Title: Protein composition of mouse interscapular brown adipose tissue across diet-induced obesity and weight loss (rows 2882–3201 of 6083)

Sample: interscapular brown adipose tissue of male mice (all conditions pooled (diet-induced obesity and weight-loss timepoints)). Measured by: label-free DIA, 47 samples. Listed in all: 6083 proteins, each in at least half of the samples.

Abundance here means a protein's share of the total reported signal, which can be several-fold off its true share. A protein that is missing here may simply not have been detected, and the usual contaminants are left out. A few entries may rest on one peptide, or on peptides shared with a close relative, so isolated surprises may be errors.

Edc4: 17 ppm; Thumpd1: 17 ppm; Ufl1: 17 ppm; Smtn: 17 ppm; Adprs: 17 ppm; Polr2c: 17 ppm; Ilf2: 17 ppm; Csnk1d: 17 ppm; Cbx3: 17 ppm; Ank1: 17 ppm; Ptbp3: 17 ppm; Rwdd1: 17 ppm; Necap1: 17 ppm; Vamp8: 17 ppm; Nck1: 17 ppm; Zfand6: 17 ppm; Myh3: 17 ppm, found in 45 of 47; Abhd10: 17 ppm; Cd93: 17 ppm; Ripk4: 17 ppm, found in 45 of 47; Atp2b2: 17 ppm; Dgke: 17 ppm.
Uap1: 17 ppm; Xpo7: 17 ppm; Rab4b: 17 ppm; Smc1a: 17 ppm; Hspbp1: 17 ppm; Ca13: 17 ppm; Srsf5: 17 ppm; Gfpt1: 17 ppm; Epb41l1: 17 ppm; Sts: 17 ppm; Heatr3: 17 ppm; Col14a1: 17 ppm; Thy1: 16 ppm; Ppp2r5c: 16 ppm; Klc2: 16 ppm; Snx27: 16 ppm; As3mt: 16 ppm; Tra2a: 16 ppm; Ppp1r12a: 16 ppm; Mtif3: 16 ppm; Xab2: 16 ppm; Retsat: 16 ppm.
Tk2: 16 ppm; Inpp5k: 16 ppm; Carnmt1: 16 ppm; Kdelr1: 16 ppm; Wdr77: 16 ppm; Ecscr: 16 ppm, found in 42 of 47; Pck2: 16 ppm; Vps26c: 16 ppm; Uqcc2: 16 ppm; Dcakd: 16 ppm; Brox: 16 ppm; Snu13: 16 ppm; Ascc3: 16 ppm; Rfk: 16 ppm; Nefm: 16 ppm; Raf1: 16 ppm; Myo6: 16 ppm; Rab8b: 16 ppm; Fdx2: 16 ppm; Itsn2: 16 ppm; Sqstm1: 16 ppm; Scn1a: 16 ppm, found in 45 of 47.
Enoph1: 16 ppm; Ampd2: 16 ppm; Gss: 16 ppm; Pet100: 16 ppm; Snx17: 16 ppm; Tma7: 16 ppm, found in 45 of 47; Rpa3: 16 ppm, found in 46 of 47; Nemf: 16 ppm; Mospd1: 16 ppm; Larp4: 16 ppm; Rab24: 16 ppm; Scyl1: 16 ppm; Arfgap2: 16 ppm; Prmt5: 16 ppm; Pin4: 16 ppm; Kbtbd11: 16 ppm; Immp1l: 16 ppm; Uba5: 16 ppm; Cnst: 16 ppm; Cdk11b: 16 ppm; Syngr1: 16 ppm; Prpsap2: 16 ppm.
Rbm47: 16 ppm; Farp1: 16 ppm; Shank3: 16 ppm; Gypc: 16 ppm; Scfd2: 16 ppm; Mrs2: 16 ppm; Ckap4: 16 ppm; Gpihbp1: 16 ppm; Fuom: 16 ppm; Ddah1: 16 ppm; Tgoln1: 16 ppm; Tomm5: 16 ppm; Ctsa: 16 ppm; Rps6ka1: 16 ppm; Plin5: 16 ppm; Tvp23b: 16 ppm; Ganc: 16 ppm; Azgp1: 16 ppm; Bag5: 16 ppm; Acap2: 16 ppm; Brcc3: 16 ppm; Ppil1: 16 ppm.
Ist1: 16 ppm; Nars2: 16 ppm; Tatdn1: 16 ppm; Ube2h: 16 ppm; Naa20: 16 ppm; Bche: 16 ppm; Irgm1: 16 ppm; Rnf123: 16 ppm; Mea1: 16 ppm; Amy1: 16 ppm; Eng: 15 ppm; Dtd1: 15 ppm; Cacna2d1: 15 ppm; Gfod1: 15 ppm; Eral1: 15 ppm; Acsl3: 15 ppm; Myct1: 15 ppm; Mapre3: 15 ppm; Tm9sf3: 15 ppm; Chmp1a: 15 ppm; Vwa1: 15 ppm; Ythdf2: 15 ppm, found in 43 of 47.
Trappc12: 15 ppm; Triap1: 15 ppm; Bcl7a: 15 ppm, found in 46 of 47; Naaa: 15 ppm; Stx8: 15 ppm; Icam2: 15 ppm; Vps28: 15 ppm; Luc7l3: 15 ppm; Nudt16: 15 ppm; Rrm1: 15 ppm; Gatb: 15 ppm; Thop1: 15 ppm; Trappc11: 15 ppm; Tnnc1: 15 ppm, found in 42 of 47; Vps4a: 15 ppm; Ppt2: 15 ppm; Uba6: 15 ppm; Tbl2: 15 ppm; Dsp: 15 ppm, found in 42 of 47; Rnf185: 15 ppm; Paox: 15 ppm; Dcun1d1: 15 ppm.
Mvd: 15 ppm, found in 45 of 47; Nmi: 15 ppm; Gapvd1: 15 ppm; Nop10: 15 ppm; Selenoi: 15 ppm; Padi2: 15 ppm; RO60: 15 ppm; Ranbp3: 15 ppm; Nup54: 15 ppm; Stau1: 15 ppm; Snx18: 15 ppm; Adcy9: 15 ppm; C5: 15 ppm; Acsm5: 15 ppm; Nagk: 15 ppm; Alg13: 15 ppm; Rpl36a: 15 ppm; Hmbs: 15 ppm; Plin3: 15 ppm; Ankrd2: 15 ppm, found in 46 of 47; Parp1: 15 ppm; Gamt: 15 ppm.
Ig kappa chain V-V region L6 (P01638): 15 ppm; Vps51: 15 ppm; Smim8: 15 ppm; Birc6: 15 ppm; Usp7: 15 ppm; Wdr48: 15 ppm; Pars2: 15 ppm; Bpnt2: 15 ppm; Dnajc30: 15 ppm; Akt1s1: 15 ppm; Thnsl1: 15 ppm; Nop58: 15 ppm; Mto1: 15 ppm; Hmgcs2: 15 ppm; Mocs2: 15 ppm; Rab3a: 15 ppm; Slc12a1: 15 ppm; Nup62: 15 ppm; Spta1: 15 ppm; Bax: 15 ppm; Myo18a: 15 ppm; Map4k4: 15 ppm.
Plgrkt: 15 ppm; Slc29a1: 15 ppm; Mrpl33: 15 ppm; Ppp6r2: 15 ppm; Fbxo22: 15 ppm; Paip1: 15 ppm; Rbm10: 15 ppm; Eea1: 15 ppm; Cyb5d2: 15 ppm; Eif3k: 15 ppm; Pofut1: 15 ppm; Creld1: 15 ppm; Pcmtd1: 15 ppm; Tmem242: 15 ppm; Stard5: 15 ppm; Pik3r1: 15 ppm; Emd: 15 ppm; Ptges: 15 ppm, found in 46 of 47; Fam241a: 15 ppm; Cdh1: 15 ppm, found in 40 of 47; Ptpn23: 15 ppm; Lgals9: 15 ppm.
Iffo1: 15 ppm; Cox14: 15 ppm; Hdac6: 15 ppm; Stub1: 14 ppm; Smarcc2: 14 ppm; Spryd4: 14 ppm; Yipf4: 14 ppm; Lsm7: 14 ppm; Glyr1: 14 ppm; Gpat3: 14 ppm; Serping1: 14 ppm; Wdr11: 14 ppm; Fnta: 14 ppm; Exoc4: 14 ppm; Ablim3: 14 ppm; Ube2r2: 14 ppm; Psmd9: 14 ppm; Lyrm1: 14 ppm; H2-Aa: 14 ppm, found in 40 of 47; Dock4: 14 ppm, found in 46 of 47; Ppm1g: 14 ppm; Egfr: 14 ppm.
Tnpo2: 14 ppm; Adcy6: 14 ppm; Abcd1: 14 ppm; Pals2: 14 ppm; Ccdc69: 14 ppm; Lgals3bp: 14 ppm; Smu1: 14 ppm; Dtymk: 14 ppm; Col12a1: 14 ppm; Abi1: 14 ppm; Lpgat1: 14 ppm; Pdcd10: 14 ppm; Vps37a: 14 ppm; Rap2b: 14 ppm; Snrnp40: 14 ppm; Vat1l: 14 ppm; Mtmr9: 14 ppm; Nudt6: 14 ppm; Plxna4: 14 ppm; Sf3b6: 14 ppm; Ubl3: 14 ppm; Prpsap1: 14 ppm.
Coro2b: 14 ppm; Btf3: 14 ppm; Grk3: 14 ppm; Fuca1: 14 ppm; Ppp6r3: 14 ppm; Pbld1: 14 ppm; Epn1: 14 ppm; Rcn2: 14 ppm; Pdp1: 14 ppm; Th: 14 ppm; C8a: 14 ppm; Mtarc1: 14 ppm, found in 46 of 47; Egln1: 14 ppm; Syngr3: 14 ppm; Arid1a: 14 ppm; Cep170: 14 ppm; Insr: 14 ppm; Colgalt1: 14 ppm; Rock1: 14 ppm; Bccip: 14 ppm; Wasf3: 14 ppm, found in 44 of 47; Myh14: 14 ppm.
Ankfy1: 14 ppm; Tbc1d20: 14 ppm; Ccdc22: 14 ppm; Tnfaip8: 14 ppm; Zmiz1/Zmiz2: 14 ppm, found in 36 of 47; Fundc1: 14 ppm; Mpp2: 14 ppm; Ptcd2: 14 ppm; Cdc23: 14 ppm; Pdxdc1: 14 ppm; Pafah2: 14 ppm; Ddx46: 14 ppm; Top2a: 14 ppm; Praf2: 14 ppm; Klc1: 14 ppm; Rprd1b: 14 ppm; Mup18/Mup6/Mup11/…: 14 ppm, found in 40 of 47; Prpf31: 14 ppm; Ubxn6: 14 ppm; Lyz2: 14 ppm, found in 46 of 47; Apoa2: 14 ppm; Susd2: 14 ppm.
Tspan7: 14 ppm; Sdcbp: 14 ppm; Map2k4: 14 ppm; Tprg1l: 14 ppm; Gfap: 14 ppm; Prrc1: 14 ppm; Igkv12-41: 14 ppm; Clptm1: 14 ppm; Ncam1: 14 ppm; Nans: 14 ppm; Nrap: 14 ppm; Sec63: 14 ppm.